Ovis aries PSMA3 – Proteasome 20S subunit alpha 3

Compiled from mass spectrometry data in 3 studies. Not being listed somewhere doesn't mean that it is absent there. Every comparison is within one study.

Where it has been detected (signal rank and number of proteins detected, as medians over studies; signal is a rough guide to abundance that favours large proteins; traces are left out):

• liver | rank 640 of 4800 (1 study)
• sperm | rank 360 of 580 (1 study)
• lymphatic muscle cells | rank 500 of 770 (1 study)